# Homo sapiens UPF2 Regulator of nonsense transcripts 2 (entries 1 to 277 of 555)

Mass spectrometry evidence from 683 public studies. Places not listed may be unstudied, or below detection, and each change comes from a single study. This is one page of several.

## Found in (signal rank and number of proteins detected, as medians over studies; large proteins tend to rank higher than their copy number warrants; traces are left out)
SW1463 cells | #110 of 8600 (1 study)
testis | #570 of 5700 (1 study)
pelvis bone marrow | #580 of 5500 (1 study)
urothelial cells | #730 of 7500 (1 study)
urothelial cells (Homo sapiens with BK polyomavirus) | #750 of 7500 (1 study)
OCI-Ly1 cells | #830 of 7900 (1 study)
D283 Med cells | #920 of 9600 (1 study)
TEX cells | #830 of 6800 (1 study)
RC-K8 cells | #950 of 7800 (1 study)
NALM-6 cells | #970 of 8100 (1 study)
fibroblasts (Homo sapiens with Murine respirovirus) | #970 of 7300 (1 study)
1321N1 cells | #1200 of 11000 (1 study)
DKFZ-BT66 cells | #860 of 5700 (1 study)
Purkinje cells | #660 of 3400 (1 study)
substantia nigra | #820 of 5000 (2 studies, 93 to 1500)
DKFZ-BT40 cells | #880 of 5600 (1 study)
MRC-5 cells (Homo sapiens with Simian adenovirus Y25 with Severe acute respiratory syndrome coronavirus 2) | #940 of 5900 (1 study)
renal proximal tubular epithelial cells (Homo sapiens with BK polyomavirus) | #1100 of 7500 (1 study)
renal proximal tubular epithelial cells | #1100 of 7500 (1 study)
LM2 cells | #1100 of 7400 (1 study)
HFFF-TERT fibroblasts (Homo sapiens with Human betaherpesvirus 5) | #1200 of 7000 (2 studies, 960 to 1400)
KBM-7 cells | #1200 of 7500 (1 study)
Ishikawa cells | #1200 of 6800 (1 study)
MRC-5 cells | #1100 of 5900 (1 study)
T2 cells | #1000 of 4700 (1 study)
CD4+ T cells | #1300 of 7700 (2 studies, 800 to 1800)
embryoid bodies | #1300 of 7200 (1 study)
MDA-MB-231-LM2 cells | #1100 of 5600 (1 study)
HFFF2 cells (Homo sapiens with Human betaherpesvirus 5) | #1300 of 6800 (1 study)
ovarian clear cell carcinoma cells | #1200 of 6100 (1 study)
LNCaP AI cells | #1300 of 6700 (1 study)
small airway | #800 of 2600 (1 study)
NCI-H929 cells | #1400 of 8500 (1 study)
metastatic pancreatic ductal adenocarcinoma tumor | #1300 of 7000 (1 study)
soleus muscle | #1200 of 5800 (1 study)
cervical squamous cell carcinoma cells | #1300 of 6300 (1 study)
KM12L4a cells | #1200 of 5600 (1 study)
Panc 10.05 cells | #1300 of 5500 (1 study)
A549 cells (Homo sapiens with Simian adenovirus Y25 with Severe acute respiratory syndrome coronavirus 2) | #1400 of 6400 (1 study)
NCI-H660 cells | #1700 of 9500 (1 study)
brain microvascular endothelial cells | #1200 of 5100 (4 studies, 960 to 3300)
alveoli | #670 of 1400 (1 study)
cancer cell lines | #1500 of 6900 (2 studies)
1BR3-hTERT cells | #1500 of 7400 (1 study)
K029A cells | #1500 of 6600 (1 study)
BT-549 cells | #1500 of 7000 (3 studies, 1300 to 2900)
JJN-3 cells | #1700 of 8400 (1 study)
MCF7 and T47D cells | #1600 of 7400 (1 study)
iPSC-derived neuronal cells | #1600 of 7600 (1 study)
Ewing sarcoma xenograft tumors (Homo sapiens with Mus musculus) | #1400 of 5600 (1 study)
MDA-MB-468 cells | #1500 of 6200 (4 studies, 900 to 1900)
fibroblasts (Homo sapiens with human cytomegalovirus) | #1500 of 6600 (1 study)
LS180 cells | #2000 of 11000 (1 study)
iPSC-derived neural cells | #1800 of 8300 (1 study)
THP-1 macrophages (Homo sapiens with Vaccinia virus) | #1700 of 7200 (1 study)
bone marrow mesenchymal stem cells | #1400 of 5500 (2 studies, 430 to 2500)
CD34+ hematopoietic stem/progenitor cells | #1700 of 7000 (1 study)
HEL92.1.7 cells | #1600 of 5800 (1 study)
MEG-01 cells | #1700 of 7300 (2 studies, 1600 to 1900)
HFFF-TERT fibroblasts | #1700 of 6900 (2 studies, 1600 to 1900)
A2780 cells | #1800 of 7600 (2 studies, 140 to 3500)
iPSC-derived astrocytes | #1700 of 6900 (2 studies, 400 to 3100)
foreskin fibroblasts | #1800 of 7200 (1 study)
HFFF-TERT fibroblasts (Homo sapiens with Vaccinia virus) | #1800 of 6900 (2 studies, 1600 to 1900)
T-ALL cells | #1800 of 7500 (1 study)
UT-7 cells | #1600 of 5900 (1 study)
HPAC cells | #1700 of 6100 (1 study)
umbilical vein endothelial cells | #1700 of 5900 (2 studies, 440 to 2900)
TIG-3 cells | #1800 of 6700 (1 study)
SNU-C5 cells (Homo sapiens with Escherichia coli) | #2100 of 9100 (1 study)
skeletal muscle fibers | #1200 of 2800 (2 studies, 850 to 1500)
blood platelets | #1400 of 4100 (1 study)
B-ALL cells | #940 of 1800 (1 study)
epithelium overlying fibroblastic foci | #1100 of 2500 (1 study)
MV4-11 cells | #1800 of 6300 (6 studies, 1700 to 2600)
cancer-associated fibroblasts | #1800 of 6700 (2 studies, 1700 to 2000)
mesenchymal stem cells | #1900 of 6900 (2 studies, 1200 to 2500)
vertebra bone marrow | #1700 of 5400 (1 study)
AsPC-1 cells | #1900 of 6700 (1 study)
SET-2 cells | #1800 of 5900 (1 study)
kidney tubular epithelial cells | #2200 of 9200 (1 study)
U2OS cells | #1900 of 6500 (14 studies, middle half 1600 to 2700)
hESC-derived organoids | #2000 of 7200 (1 study)
HFFF2 cells | #1900 of 6700 (1 study)
embryonic stem cells | #2100 of 8100 (4 studies, 860 to 4000)
MOLT-4 cells | #1700 of 5600 (2 studies, 1600 to 1900)
RT-112 cells | #1200 of 2600 (1 study)
KG-1 cells | #1800 of 6000 (1 study)
RS4;11 cells | #1800 of 5800 (1 study)
HT-29 cells | #2200 of 8300 (4 studies, 1000 to 2800)
naive T cells | #1800 of 5400 (1 study)
Kasumi-1 cells | #1600 of 4500 (3 studies, 1000 to 2000)
EOL-1 cells | #1900 of 5900 (1 study)
SNU-C5 cells | #2200 of 8000 (1 study)
KM12SM cells | #2000 of 6700 (1 study)
glioma stem cells | #2100 of 7000 (3 studies, 1900 to 2400)
SD-1 cells | #1900 of 5700 (1 study)
SEM cells | #2200 of 8100 (1 study)
HEL cells | #1800 of 5500 (1 study)
MNT-1 cells | #1900 of 5800 (2 studies, 1700 to 2100)
GP2d cells | #2000 of 6200 (1 study)
KM12C cells | #2100 of 6800 (1 study)
SK-MEL-28 cells | #2600 of 11000 (1 study)
Panc-1 cells | #2100 of 6800 (4 studies, 160 to 3900)
HK-2 cells | #1700 of 4600 (2 studies, 190 to 3300)
fibroblasts | #2200 of 7300 (3 studies, 1000 to 3900)
RKO cells | #1900 of 5600 (8 studies, middle half 1600 to 2100)
fibroblasts (Homo sapiens with Human betaherpesvirus 5) | #2100 of 6900 (1 study)
SK-BR-3 cells | #1900 of 5700 (2 studies, 1300 to 2600)
HMy2.C1R cells | #2300 of 7700 (1 study)
prefrontal cortex | #2400 of 8500 (1 study)
ME-1 cells | #2000 of 5800 (1 study)
KG-1a cells | #2000 of 6000 (1 study)
OCI-AML5 cells | #2000 of 5900 (1 study)
low-grade serous ovarian cancer cells | #1500 of 3400 (1 study)
KMS-34 cells | #1800 of 4700 (1 study)
dermal microvascular endothelial cells | #2200 of 6700 (2 studies, 1600 to 2700)
MIA PaCa-2 cells | #2100 of 6100 (7 studies, 200 to 3300)
LS1034 cells | #2400 of 7900 (1 study)
Hs 578T cells | #2000 of 5600 (2 studies, 1900 to 2200)
patient-derived tumoroids | #2200 of 6600 (1 study)
UM-UC-3 cells | #1800 of 4100 (2 studies, 1200 to 2400)
T24 cells | #2400 of 7700 (2 studies, 1800 to 3100)
aortic endothelial cells | #2600 of 8600 (1 study)
lung | #2700 of 9800 (2 studies, 2700 to 2800)
cultured breast cell line | #2300 of 6900 (1 study)
K562 cells | #2200 of 6500 (18 studies, middle half 2000 to 3100)
THP-1 cells | #2100 of 5900 (12 studies, middle half 1800 to 2600)
NCI-H1568 cells | #2400 of 7200 (1 study)
SW1710 cells | #1400 of 2500 (1 study)
COR-L24 cells | #2600 of 8500 (1 study)
cultured adipocytes | #2200 of 6000 (1 study)
SIG-M5 cells | #2200 of 5800 (1 study)
osteosarcoma cells | #2400 of 7100 (1 study)
EA.hy926 cells | #2500 of 7900 (2 studies, 1900 to 3100)
HCT116 cells | #2200 of 6100 (22 studies, middle half 2000 to 2800)
giant cell tumor of bone cells | #2400 of 7000 (1 study)
Jurkat cells | #2300 of 6500 (14 studies, middle half 1800 to 2800)
brain endothelial cells | #2600 of 8500 (1 study)
lung adenocarcinoma cells | #2400 of 7100 (2 studies, 230 to 4600)
HT-1080 cells | #2600 of 8200 (3 studies, 2200 to 3400)
MCF-7 cells | #2300 of 6400 (21 studies, middle half 1800 to 2900)
KM12 cells | #2100 of 5500 (2 studies, 2000 to 2300)
HL-60 cells | #2200 of 5700 (3 studies, 1400 to 3200)
CD4+CCR6+ T cells | #2000 of 5000 (1 study)
lung endothelial cells | #2700 of 8500 (1 study)
OVCAR-8 cells | #2300 of 6300 (2 studies, 1600 to 3000)
LNCaP cells | #2300 of 6300 (5 studies, 2100 to 3700)
U1 cells (Homo sapiens with Human immunodeficiency virus 1) | #2300 of 6400 (1 study)
dermal fibroblasts | #2300 of 6200 (4 studies, 220 to 3900)
WI-38 cells | #1500 of 2500 (1 study)
kidney endothelial cells | #2700 of 8500 (1 study)
OCI-AML2 cells | #2100 of 5200 (2 studies, 2000 to 2200)
esophagus | #2300 of 6000 (1 study)
MOLM-13 cells | #2100 of 4800 (4 studies, 1400 to 2300)
JeKo-1 cells | #2200 of 5500 (1 study)
BT-20 cells | #2300 of 6000 (2 studies, 1900 to 2700)
AML cells | #2300 of 5800 (4 studies, 600 to 3600)
peripheral blood mononuclear cells | #2300 of 6100 (4 studies, 1300 to 4600)
OCI-AML3 cells | #2300 of 6000 (1 study)
memory T cells | #2200 of 5500 (1 study)
mammary epithelial and breast cancer cell lines | #1900 of 4300 (1 study)
SUM159PT cells | #2300 of 6000 (4 studies, 1200 to 3900)
induced pluripotent stem cells | #2600 of 7700 (14 studies, middle half 2300 to 3000)
ML-2 cells | #2300 of 5800 (1 study)
T47D cells | #2300 of 5700 (4 studies, 1200 to 3000)
stem cell-derived cerebral organoids | #2200 of 5600 (1 study)
Burkitt lymphoma tumor | #2100 of 4900 (1 study)
cultured cancer cells | #2700 of 8300 (1 study)
SaOS-2 cells | #2200 of 5400 (2 studies, 1600 to 2800)
U937 cells | #2200 of 5400 (6 studies, 820 to 2800)
cardiac endothelial cells | #2800 of 8400 (1 study)
HLE-B3 cells | #2100 of 4600 (1 study)
lymphoma cell lines | #2900 of 9100 (1 study)
trophectoderm-like cells | #2800 of 8600 (1 study)
MEL202 R625G-DEG cells | #2700 of 7900 (1 study)
liver endothelial cells | #2800 of 8400 (1 study)
BJ-5ta cells | #2500 of 6400 (1 study)
peripheral blood AML blasts | #2300 of 5500 (1 study)
medulloblastoma tumor | #2800 of 8300 (1 study)
spleen | #1800 of 3200 (1 study)
MDA-MB-231 cells | #2500 of 6200 (17 studies, middle half 2000 to 3000)
bone marrow plasma cells | #2200 of 4900 (2 studies, 2100 to 2300)
MM.1S cells | #2400 of 5600 (8 studies, middle half 2000 to 2600)
UPMD2 cells | #1800 of 3200 (1 study)
SW480 cells | #2700 of 7400 (6 studies, 92 to 4400)
VCaP cells | #2500 of 6300 (2 studies, 1800 to 3200)
hTERT RPE-1 cells | #2700 of 7100 (3 studies, 1300 to 3300)
OPM-2 cells | #2900 of 8100 (1 study)
SH-SY5Y cells | #2900 of 8400 (9 studies, middle half 2400 to 4000)
vertebra | #2400 of 5700 (1 study)
ARPE-19 cells | #2600 of 6600 (2 studies, 1800 to 3400)
blood outgrowth endothelial cells | #2900 of 8300 (1 study)
iPSC-derived neurons | #2700 of 6900 (5 studies, 2200 to 3800)
osteoblasts | #2700 of 7100 (1 study)
lentoid bodies | #3000 of 8700 (1 study)
colon organoids | #2400 of 5400 (2 studies, 1400 to 3400)
limbal epithelial stem cells | #2100 of 4100 (1 study)
OECM-1 cells | #2700 of 6700 (1 study)
iPSC-derived astrocytes (Homo sapiens with JC polyomavirus) | #2900 of 7600 (1 study)
BLM cells | #2900 of 7700 (1 study)
hepatocytes | #2400 of 5100 (3 studies, 1600 to 2600)
cortical organoids | #2400 of 5400 (2 studies, 2200 to 2700)
A549-hACE2 cells (Homo sapiens with Severe acute respiratory syndrome coronavirus 2) | #2700 of 6700 (1 study)
HFFF-TERT fibroblasts (Homo sapiens with human cytomegalovirus) | #2500 of 5800 (1 study)
ileum | #2000 of 3500 (1 study)
iPSC-derived cardioids | #2200 of 4600 (1 study)
T-REx-293 cells | #2800 of 7100 (2 studies, 2500 to 3000)
OVCAR-3 cells | #3100 of 8700 (2 studies, 2900 to 3300)
GAMG cells | #2800 of 7000 (2 studies, 2500 to 3100)
PSN1 cells | #3100 of 8900 (1 study)
pelvis | #2500 of 5400 (1 study)
PLB-985 cells | #2600 of 5900 (1 study)
HaCaT cells | #2800 of 7100 (4 studies, 2700 to 3200)
KYSE-270 cells | #3000 of 8300 (1 study)
A549-hACE2 cells | #2800 of 6700 (1 study)
organotypic epidermis | #2800 of 6700 (1 study)
H441 cells | #3000 of 7700 (2 studies, 2800 to 3100)
peripheral blood leukemia cells | #2500 of 5600 (3 studies, 2300 to 2600)
LP-1 cells | #3100 of 8100 (1 study)
CD34+ bone marrow cells | #2200 of 4100 (1 study)
SNU-423 cells | #2800 of 6600 (1 study)
RPMI-8226 cells | #2700 of 6200 (2 studies, 2400 to 2900)
VL-17A cells | #2700 of 6100 (1 study)
Huh7 cells (Homo sapiens with MERS coronavirus) | #2800 of 6900 (1 study)
Ramos cells | #2600 of 5500 (4 studies, 1800 to 3000)
brain organoids (Homo sapiens with Oropouche virus) | #2500 of 5200 (1 study)
NB1 cells | #3100 of 8300 (2 studies, 2600 to 3700)
NB4 cells | #2700 of 6000 (1 study)
articular chondrocytes | #2900 of 7200 (1 study)
SK-MEL-239 cells | #2400 of 4700 (1 study)
induced neurons | #3000 of 7600 (3 studies, 2600 to 3900)
WaGa cells (Homo sapiens with Merkel cell polyomavirus) | #2200 of 4200 (1 study)
SKOV3-IP1 cells | #2800 of 6300 (1 study)
U-87 MG cells | #3000 of 7400 (3 studies, 1000 to 3000)
PC-3 cells | #2700 of 6000 (8 studies, middle half 2400 to 3000)
OV81.2 cells | #3000 of 7200 (1 study)
iPSC-derived cardiomyocytes | #2800 of 6500 (3 studies, 1900 to 3200)
PL-21 cells | #2600 of 5700 (1 study)
A673 cells | #2700 of 5900 (2 studies, 2100 to 3300)
MD55A3 cells | #3100 of 7700 (1 study)
medulloblastoma | #3100 of 7700 (2 studies, 2800 to 3400)
LOUCY cells | #2100 of 3600 (1 study)
HUVEC | #3100 of 7500 (4 studies, 2500 to 3800)
SW1990 cells | #3000 of 7000 (1 study)
Mono-Mac-6 cells | #2700 of 6000 (1 study)
white matter | #2900 of 6900 (1 study)
blood neutrophils | #2500 of 5000 (1 study)
HPB-ALL cells | #2000 of 3200 (1 study)
DLD-1 cells | #2900 of 6600 (5 studies, 1300 to 4100)
skull | #2600 of 5100 (1 study)
SCaBER cells | #2600 of 5400 (1 study)
monocyte-derived macrophages | #2700 of 5700 (2 studies, 1500 to 3900)
HAP1 cells | #3000 of 7100 (9 studies, middle half 2100 to 3300)
SK-MEL-147 cells | #3200 of 8000 (1 study)
honeycomb cyst airway | #2100 of 3500 (1 study)
HEK293T cells | #2800 of 6200 (29 studies, middle half 2200 to 3100)
colorectal cancer organoids | #2900 of 6300 (2 studies, 2000 to 3700)
midbrain organoids | #2800 of 6300 (1 study)
U251 cells | #2900 of 6600 (2 studies, 2500 to 3400)
conventional CD4+ T cells | #2000 of 3000 (1 study)
HepG2 cells | #3200 of 7700 (13 studies, middle half 2000 to 3600)
skin tumor | #2900 of 6500 (1 study)
UPMM2 cells | #2000 of 3000 (1 study)
Flp-In T-REx 293 cells | #3300 of 8300 (1 study)
skull bone marrow | #2400 of 4300 (1 study)
liver spheroids | #2800 of 5900 (1 study)
THP-1 macrophages | #2700 of 5500 (7 studies, 1600 to 3600)
UPMM3 cells | #2100 of 3200 (1 study)
MM6 cells | #2800 of 5900 (1 study)
mesangial cells | #3000 of 6800 (1 study)
proximal tubular epithelial cells | #2900 of 6400 (1 study)
HaCaT cells (Homo sapiens with Human alphaherpesvirus 1) | #2800 of 5800 (1 study)
temporal lobe | #2300 of 3800 (1 study)
BT-474 cells | #2800 of 5800 (4 studies, 1200 to 3000)
A1847 cells | #2400 of 4400 (1 study)
neural progenitor cells | #3100 of 7300 (3 studies, 110 to 3300)